# CIRBP Cold-inducible RNA-binding protein, Bos taurus [Q3SZN4]

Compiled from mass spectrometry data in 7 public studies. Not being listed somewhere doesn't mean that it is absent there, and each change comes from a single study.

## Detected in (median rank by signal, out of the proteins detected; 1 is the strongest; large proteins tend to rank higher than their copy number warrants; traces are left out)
- testis: no. 610 of 4400 (1 study)
- blastocyst: no. 710 of 2300 (1 study)
- corpus luteum: no. 890 of 1700 (1 study)
- cumulus cells: no. 1300 of 2100 (1 study)
- anterior pituitary: no. 1800 of 3800 (1 study)
- arcuate nucleus: no. 2300 of 4300 (1 study)
- kidney: no. 3100 of 5200 (1 study)

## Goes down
- pregnancy month >7 vs month 1-2 [corpus luteum of German Fleckvieh dairy cows]: 1.8× (n=8)